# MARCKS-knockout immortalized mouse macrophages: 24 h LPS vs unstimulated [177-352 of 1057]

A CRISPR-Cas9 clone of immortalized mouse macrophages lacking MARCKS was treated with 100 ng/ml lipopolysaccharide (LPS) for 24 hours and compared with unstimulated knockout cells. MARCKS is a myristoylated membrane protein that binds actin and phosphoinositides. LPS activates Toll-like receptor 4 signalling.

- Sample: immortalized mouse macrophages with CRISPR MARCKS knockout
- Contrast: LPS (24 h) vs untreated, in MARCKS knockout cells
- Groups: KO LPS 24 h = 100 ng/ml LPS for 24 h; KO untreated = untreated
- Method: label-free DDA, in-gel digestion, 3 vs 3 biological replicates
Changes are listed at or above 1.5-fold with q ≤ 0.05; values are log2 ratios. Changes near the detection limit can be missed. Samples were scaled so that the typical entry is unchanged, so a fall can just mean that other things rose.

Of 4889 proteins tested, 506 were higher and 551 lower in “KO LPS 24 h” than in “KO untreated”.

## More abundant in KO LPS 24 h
Casein kinase I isoform epsilon (Csnk1e) [Q9JMK2]: +2.0, 3/3 agree, q=0.006; Periphilin-1 (Pphln1) [Q8K2H1]: +2.0, 3/3 agree, q=0.002; Glycylpeptide N-tetradecanoyltransferase 2 (Nmt2) [O70311]: +1.9, 3/3 agree, q=0.03; RILP-like protein 2 (Rilpl2) [Q99LE1]: +1.9, 3/3 agree, q=0.002; Serine/threonine-protein phosphatase 2B catalytic subunit beta isoform (Ppp3cb) [P48453]: +1.9, 3/3 agree, q=0.02; Superoxide dismutase [Mn], mitochondrial (Sod2) [P09671]: +1.9, 3/3 agree, q=7e-06; Transcriptional repressor CTCF (Ctcf) [Q61164]: +1.9, 3/3 agree, q=0.006; Charged multivesicular body protein 2b (Chmp2b) [Q8BJF9]: +1.9, 3/3 agree, q=0.0001; HIRA-interacting protein 3 (Hirip3) [Q8BLH7]: +1.9, 3/3 agree, q=0.009; Proline-rich AKT1 substrate 1 (Akt1s1) [Q9D1F4]: +1.9, 3/3 agree, q=0.02; 3-phosphoinositide-dependent protein kinase 1 (Pdpk1) [Q9Z2A0]: +1.9, 3/3 agree, q=0.02; Histone acetyltransferase KAT7 (Kat7) [Q5SVQ0]: +1.9, 3/3 agree, q=0.04; Cell division cycle protein 20 homolog (Cdc20) [Q9JJ66]: +1.9, 3/3 agree, q=0.005; Zinc finger protein 281 (Znf281) [Q99LI5]: +1.9, 3/3 agree, q=0.01; Flt3-interacting zinc finger protein 1 (Fiz1) [Q9WTJ4]: +1.8, 3/3 agree, q=0.0002; Mixed lineage kinase domain-like protein (Mlkl) [Q9D2Y4]: +1.8, 3/3 agree, q=0.0007; Tyrosine-protein phosphatase non-receptor type 18 (Ptpn18) [Q61152]: +1.8, 3/3 agree, q=0.007; DNA-binding protein Ikaros (Ikzf1) [Q03267]: +1.8, 3/3 agree, q=0.002; Branched-chain-amino-acid aminotransferase, cytosolic (Bcat1) [P24288]: +1.8, 3/3 agree, q=0.0003; Calpastatin (Cast) [P51125]: +1.7, 3/3 agree, q=0.03; Protein O-glucosyltransferase 2 (Poglut2) [Q9JHP7]: +1.7, 3/3 agree, q=0.001; ADP-ribosylation factor-binding protein GGA3 (Gga3) [Q8BMI3]: +1.7, 3/3 agree, q=0.03; Protein Hikeshi (Hikeshi) [Q9DD02]: +1.7, 3/3 agree, q=0.005; FAST kinase domain-containing protein 5, mitochondrial (Fastkd5) [Q7TMV3]: +1.7, 3/3 agree, q=0.05; Wings apart-like protein homolog (Wapl) [Q65Z40]: +1.7, 3/3 agree, q=0.001; Splicing factor C9orf78 homolog (Q3TQI7): +1.7, 3/3 agree, q=0.008.
PRKR-interacting protein 1 (Prkrip1) [Q9CWV6]: +1.7, 3/3 agree, q=0.01; Selenoprotein S (Selenos) [Q9BCZ4]: +1.7, 3/3 agree, q=0.006; Chaperone Ric-8A (Ric8a) [Q3TIR3]: +1.7, 3/3 agree, q=0.0005; Protein LLP homolog (Llph) [Q9D945]: +1.7, 3/3 agree, q=0.0006; Bromodomain adjacent to zinc finger domain protein 1A (Baz1a) [O88379]: +1.7, 3/3 agree, q=0.0001; Rho GTPase-activating protein 11A (Arhgap11a) [Q80Y19]: +1.7, 3/3 agree, q=0.04; CTD small phosphatase-like protein 2 (Ctdspl2) [Q8BG15]: +1.7, 3/3 agree, q=0.01; Chromatin assembly factor 1 subunit B (Chaf1b) [Q9D0N7]: +1.6, 3/3 agree, q=0.008; Protein aurora borealis (Bora) [Q8BS90]: +1.6, 3/3 agree, q=0.003; Histone-lysine N-methyltransferase SETD1A (Setd1a) [E9PYH6]: +1.6, 3/3 agree, q=0.01; High mobility group protein HMG-I/HMG-Y (Hmga1) [P17095]: +1.6, 3/3 agree, q=0.004; SH2B adapter protein 2 (Sh2b2) [Q9JID9]: +1.6, 3/3 agree, q=0.02; Glucoside xylosyltransferase 1 (Gxylt1) [Q3UHH8]: +1.6, 3/3 agree, q=0.04; Forkhead box protein P1 (Foxp1) [P58462]: +1.6, 3/3 agree, q=0.004; N-myc-interactor (Nmi) [O35309]: +1.6, 3/3 agree, q=0.01; Monocyte differentiation antigen CD14 (Cd14) [P10810]: +1.6, 3/3 agree, q=0.01; TRAF-type zinc finger domain-containing protein 1 (Trafd1) [Q3UDK1]: +1.5, 3/3 agree, q=0.01; Interferon-stimulated 20 kDa exonuclease-like 2 (Isg20l2) [Q3U1G5]: +1.5, 3/3 agree, q=0.008; Mediator of RNA polymerase II transcription subunit 22 (Med22) [Q62276]: +1.5, 3/3 agree, q=0.04; Galectin-9 (Lgals9) [O08573]: +1.5, 3/3 agree, q=0.005; Cyclin-dependent kinases regulatory subunit 2 (Cks2) [P56390]: +1.5, 3/3 agree, q=0.01; Allograft inflammatory factor 1 (Aif1) [O70200]: +1.5, 3/3 agree, q=0.003; C-type lectin domain family 4 member A (Clec4a) [Q9QZ15]: +1.5, 3/3 agree, q=0.003; High mobility group protein B3 (Hmgb3) [O54879]: +1.5, 3/3 agree, q=0.02; ESF1 homolog (Esf1) [Q3V1V3]: +1.5, 3/3 agree, q=0.0006; Transmembrane protein 176B (Tmem176b) [Q9R1Q6]: +1.5, 3/3 agree, q=0.003.
Tyrosine-protein kinase HCK (Hck) [P08103]: +1.5, 3/3 agree, q=5e-05; dCTP pyrophosphatase 1 (Dctpp1) [Q9QY93]: +1.5, 3/3 agree, q=0.02; Interferon-induced transmembrane protein 3 (Ifitm3) [Q9CQW9]: +1.5, 3/3 agree, q=7e-05; Carboxypeptidase D (Cpd) [O89001]: +1.5, 3/3 agree, q=0.0002; UMP-CMP kinase 2, mitochondrial (Cmpk2) [Q3U5Q7]: +1.5, 3/3 agree, q=4e-05; Protein ELYS (Ahctf1) [Q8CJF7]: +1.5, 3/3 agree, q=0.004; Cell adhesion molecule 1 (Cadm1) [Q8R5M8]: +1.5, 3/3 agree, q=0.009; Serine/threonine-protein kinase Chk1 (Chek1) [O35280]: +1.5, 3/3 agree, q=0.04; Mediator of RNA polymerase II transcription subunit 11 (Med11) [Q9D8C6]: +1.5, 3/3 agree, q=0.02; Protein O-mannosyl-transferase TMEM260 (Tmem260) [Q8BMD6]: +1.5, 3/3 agree, q=0.04; CGG triplet repeat-binding protein 1 (Cggbp1) [Q8BHG9]: +1.5, 3/3 agree, q=0.002; Coiled-coil domain-containing protein 137 (Ccdc137) [Q8R0K4]: +1.5, 3/3 agree, q=0.0001; Thymosin beta-4 (Tmsb4x) [P20065]: +1.4, 3/3 agree, q=0.0001; G-protein coupled receptor 84 (Gpr84) [Q8CIM5]: +1.4, 3/3 agree, q=0.0003; Cotranscriptional regulator ARB2A (Arb2a) [Q3TNH5]: +1.4, 3/3 agree, q=0.01; Large ribosomal subunit protein uL29 (Rpl35) [Q6ZWV7]: +1.4, 3/3 agree, q=1e-05; Threonylcarbamoyl-AMP synthase (Yrdc) [Q3U5F4]: +1.4, 3/3 agree, q=0.009; rRNA-processing protein UTP23 homolog (Utp23) [Q9CX11]: +1.4, 3/3 agree, q=0.02; Large ribosomal subunit protein eL42 (Rpl36a) [P83882]: +1.4, 3/3 agree, q=0.03; Serine/threonine-protein kinase 38-like (Stk38l) [Q7TSE6]: +1.4, 3/3 agree, q=0.008; Translation machinery-associated protein 16 (Tma16) [Q9CR02]: +1.4, 3/3 agree, q=0.002; Large ribosomal subunit protein uL15 (Rpl27a) [P14115]: +1.4, 3/3 agree, q=4e-05; Chromodomain-helicase-DNA-binding protein 1 (Chd1) [P40201]: +1.4, 3/3 agree, q=0.002; Kinetochore protein Spc24 (Spc24) [Q9D083]: +1.4, 3/3 agree, q=0.01; Neurogenic locus notch homolog protein 2 (Notch2) [O35516]: +1.4, 3/3 agree, q=0.01; Toll-like receptor 2 (Tlr2) [Q9QUN7]: +1.4, 3/3 agree, q=2e-05.
Nuclear factor NF-kappa-B p100 subunit (Nfkb2) [Q9WTK5]: +1.3, 3/3 agree, q=0.007; Receptor expression-enhancing protein 5 (Reep5) [Q60870]: +1.3, 3/3 agree, q=0.02; Ubiquilin-4 (Ubqln4) [Q99NB8]: +1.3, 3/3 agree, q=0.05; Galectin-3-binding protein (Lgals3bp) [Q07797]: +1.3, 3/3 agree, q=0.03; ATP synthase peripheral stalk subunit F6, mitochondrial (Atp5pf) [P97450]: +1.3, 3/3 agree, q=0.002; Cilia- and flagella-associated protein 20 (Cfap20) [Q8BTU1]: +1.3, 3/3 agree, q=0.02; Guanine nucleotide-binding protein-like 3-like protein (Gnl3l) [Q6PGG6]: +1.3, 3/3 agree, q=0.002; CYFIP-related Rac1 interactor A (Cyria) [Q8BHZ0]: +1.3, 3/3 agree, q=0.0004; 5-aminolevulinate synthase, non-specific, mitochondrial (Alas1) [Q8VC19]: +1.3, 3/3 agree, q=0.02; Uridine-cytidine kinase 2 (Uck2) [Q99PM9]: +1.3, 3/3 agree, q=0.0001.

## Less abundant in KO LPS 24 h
Glucosamine-6-phosphate deaminase 1 (Gnpda1) [O88958]: -1.8, 3/3 agree, q=1e-05; Epsin-1 (Epn1) [Q80VP1]: -1.8, 3/3 agree, q=0.0003; Protein S100-A1 (S100a1) [P56565]: -1.8, 3/3 agree, q=0.02; Transmembrane protein 177 (Tmem177) [Q8BPE4]: -1.8, 3/3 agree, q=0.01; Protein C1orf43 homolog (Q8R092): -1.8, 3/3 agree, q=0.0005; Low density lipoprotein receptor adapter protein 1 (Ldlrap1) [Q8C142]: -1.8, 3/3 agree, q=0.002; Carbonyl reductase [NADPH] 2 (Cbr2) [P08074]: -1.7, 3/3 agree, q=2e-05; Apolipoprotein E (Apoe) [P08226]: -1.7, 3/3 agree, q=0.001; DEP domain-containing mTOR-interacting protein (Deptor) [Q570Y9]: -1.7, 3/3 agree, q=0.001; ATP-binding cassette sub-family A member 9 (Abca9) [Q8K449]: -1.7, 3/3 agree, q=0.003; Sarcoplasmic/endoplasmic reticulum calcium ATPase 3 (Atp2a3) [Q64518]: -1.7, 3/3 agree, q=0.004; Pentatricopeptide repeat-containing protein 2, mitochondrial (Ptcd2) [Q8R3K3]: -1.7, 2/2 agree, q=0.007; Glucose-6-phosphate exchanger SLC37A2 (Slc37a2) [Q9WU81]: -1.7, 3/3 agree, q=0.0006; cAMP-dependent protein kinase type II-beta regulatory subunit (Prkar2b) [P31324]: -1.7, 3/3 agree, q=0.006; Nuclear receptor corepressor 1 (Ncor1) [Q60974]: -1.7, 3/3 agree, q=0.003; Rab-like protein 3 (Rabl3) [Q9D4V7]: -1.7, 3/3 agree, q=0.0001.
Fanconi anemia group G protein homolog (Fancg) [Q9EQR6]: -1.7, 3/3 agree, q=0.003; Protein MTSS 1 (Mtss1) [Q8R1S4]: -1.7, 3/3 agree, q=0.006; Triokinase/FMN cyclase (Tkfc) [Q8VC30]: -1.7, 3/3 agree, q=0.04; Alpha-N-acetylgalactosaminidase (Naga) [Q9QWR8]: -1.7, 3/3 agree, q=0.02; SAM and SH3 domain-containing protein 3 (Sash3) [Q8K352]: -1.6, 3/3 agree, q=0.02; Mitochondrial carnitine/acylcarnitine carrier protein (Slc25a20) [Q9Z2Z6]: -1.6, 3/3 agree, q=0.02; Small ribosomal subunit protein uS14m (Mrps14) [Q9CR88]: -1.6, 3/3 agree, q=0.007; NCK-interacting protein with SH3 domain (Nckipsd) [Q9ESJ4]: -1.6, 3/3 agree, q=0.02; Telomeric repeat-binding factor 2-interacting protein 1 (Terf2ip) [Q91VL8]: -1.6, 3/3 agree, q=0.03; Neurobeachin (Nbea) [Q9EPN1]: -1.6, 3/3 agree, q=0.003; Squalene monooxygenase (Sqle) [P52019]: -1.6, 3/3 agree, q=0.004; UPF0598 protein C8orf82 homolog (Q8VE95): -1.6, 3/3 agree, q=0.009; Adenylosuccinate synthetase isozyme 1 (Adss1) [P28650]: -1.6, 3/3 agree, q=7e-05; Large ribosomal subunit protein mL48 (Mrpl48) [Q8JZS9]: -1.6, 3/3 agree, q=0.001; ADP-ribosylation factor GTPase-activating protein 3 (Arfgap3) [Q9D8S3]: -1.6, 3/3 agree, q=0.005; SLAM family member 5 (Cd84) [Q18PI6]: -1.5, 3/3 agree, q=0.001.
eIF-2-alpha kinase GCN2 (Eif2ak4) [Q9QZ05]: -1.5, 3/3 agree, q=0.006; DNA (cytosine-5)-methyltransferase 3A (Dnmt3a) [O88508]: -1.5, 3/3 agree, q=0.01; Cullin-2 (Cul2) [Q9D4H8]: -1.5, 3/3 agree, q=0.0009; THO complex subunit 5 homolog (Thoc5) [Q8BKT7]: -1.5, 3/3 agree, q=0.0001; Kinesin light chain 4 (Klc4) [Q9DBS5]: -1.5, 2/2 agree, q=0.04; Armadillo-like helical domain-containing protein 3 (Armh3) [Q6PD19]: -1.5, 3/3 agree, q=0.0009; Pleckstrin homology domain-containing family M member 1 (Plekhm1) [Q7TSI1]: -1.5, 3/3 agree, q=0.02; Glutathione S-transferase P 1 (Gstp1) [P19157]: -1.5, 3/3 agree, q=1e-05; Apolipoprotein B receptor (Apobr) [Q8VBT6]: -1.5, 3/3 agree, q=0.0007; Synaptogyrin-1 (Syngr1) [O55100]: -1.5, 3/3 agree, q=0.0008; Rho guanine nucleotide exchange factor 10-like protein (Arhgef10l) [A2AWP8]: -1.5, 3/3 agree, q=0.002; Phosphatidylinositol-3,5-bisphosphate 3-phosphatase MTMR6 (Mtmr6) [Q8VE11]: -1.5, 3/3 agree, q=0.006; Methylmalonyl-CoA mutase, mitochondrial (Mmut) [P16332]: -1.5, 3/3 agree, q=0.0003; RNA-binding protein 47 (Rbm47) [Q91WT8]: -1.5, 3/3 agree, q=0.02; C-type lectin domain family 10 member A (Clec10a) [P49300]: -1.5, 2/2 agree, q=0.04; Lysosome membrane protein 2 (Scarb2) [O35114]: -1.5, 3/3 agree, q=0.02.
Junction plakoglobin (Jup) [Q02257]: -1.5, 3/3 agree, q=0.04; Synaptic vesicle membrane protein VAT-1 homolog (Vat1) [Q62465]: -1.5, 3/3 agree, q=7e-06; Active regulator of SIRT1 (Rps19bp1) [Q8C6B9]: -1.5, 3/3 agree, q=0.0004; Dual specificity mitogen-activated protein kinase kinase 1 (Map2k1) [P31938]: -1.5, 3/3 agree, q=0.0002; Protein kinase C iota type (Prkci) [Q62074]: -1.5, 3/3 agree, q=0.0009; Calpain-2 catalytic subunit (Capn2) [O08529]: -1.5, 3/3 agree, q=0.0004; Transcription initiation factor TFIID subunit 1 (Taf1) [Q80UV9]: -1.5, 3/3 agree, q=0.04; FYVE, RhoGEF and PH domain-containing protein 3 (Fgd3) [O88842]: -1.5, 3/3 agree, q=0.003; Methanethiol oxidase (Selenbp1) [P17563]: -1.5, 3/3 agree, q=1e-05; Integrin alpha-V (Itgav) [P43406]: -1.5, 3/3 agree, q=3e-05; MICOS complex subunit Mic27 (Apool) [Q78IK4]: -1.5, 3/3 agree, q=0.0004; RUS family member 1 (Rusf1) [Q91W34]: -1.5, 3/3 agree, q=0.0007; Beta-galactosidase (Glb1) [P23780]: -1.5, 3/3 agree, q=0.001; Alpha-1-syntrophin (Snta1) [Q61234]: -1.5, 2/2 agree, q=0.02; Galectin-3 (Lgals3) [P16110]: -1.5, 3/3 agree, q=7e-05; P2X purinoceptor 7 (P2rx7) [Q9Z1M0]: -1.5, 3/3 agree, q=0.008.
Inactive hydroxysteroid dehydrogenase-like protein 1 (Hsdl1) [Q8BTX9]: -1.5, 3/3 agree, q=0.003; Lysosomal alpha-mannosidase (Man2b1) [O09159]: -1.4, 3/3 agree, q=0.002; Leucine-rich repeat-containing protein 58 (Lrrc58) [Q3UGP9]: -1.4, 3/3 agree, q=0.005; Muskelin (Mkln1) [O89050]: -1.4, 3/3 agree, q=4e-05; Mitochondrial import inner membrane translocase subunit Tim17-B (Timm17b) [Q9Z0V7]: -1.4, 3/3 agree, q=0.001; EKC/KEOPS complex subunit Tp53rkb (Tp53rkb) [Q99PW4]: -1.4, 3/3 agree, q=0.008; Thioredoxin domain-containing protein 5 (Txndc5) [Q91W90]: -1.4, 3/3 agree, q=6e-05; RNA-binding protein PNO1 (Pno1) [Q9CPS7]: -1.4, 3/3 agree, q=0.0004; Transmembrane glycoprotein NMB (Gpnmb) [Q99P91]: -1.4, 3/3 agree, q=2e-05; Protein regulator of cytokinesis 1 (Prc1) [Q99K43]: -1.4, 3/3 agree, q=0.003; Golgi membrane protein 1 (Golm1) [Q91XA2]: -1.4, 3/3 agree, q=0.005; NADH-ubiquinone oxidoreductase chain 5 (Mtnd5) [P03921]: -1.4, 3/3 agree, q=0.001; T-cell-specific surface glycoprotein CD28 (Cd28) [P31041]: -1.4, 3/3 agree, q=0.006; Plasma membrane calcium-transporting ATPase 1 (Atp2b1) [G5E829]: -1.4, 3/3 agree, q=9e-05; Annexin A2 (Anxa2) [P07356]: -1.4, 3/3 agree, q=8e-06; Acyl-coenzyme A thioesterase 2, mitochondrial (Acot2) [Q9QYR9]: -1.4, 3/3 agree, q=0.003.
Adenylate kinase isoenzyme 1 (Ak1) [Q9R0Y5]: -1.4, 3/3 agree, q=0.04; Echinoderm microtubule-associated protein-like 2 (Eml2) [Q7TNG5]: -1.4, 3/3 agree, q=0.004; Acyl-coenzyme A thioesterase 13 (Acot13) [Q9CQR4]: -1.4, 3/3 agree, q=0.0001; Vacuolar protein sorting-associated protein 26C (Vps26c) [O35075]: -1.3, 3/3 agree, q=0.003; Lambda-crystallin homolog (Cryl1) [Q99KP3]: -1.3, 3/3 agree, q=0.02; Pyridoxine-5'-phosphate oxidase (Pnpo) [Q91XF0]: -1.3, 3/3 agree, q=0.03; Annexin A4 (Anxa4) [P97429]: -1.3, 3/3 agree, q=7e-05; H/ACA ribonucleoprotein complex non-core subunit NAF1 (Naf1) [Q3UMQ8]: -1.3, 3/3 agree, q=0.004.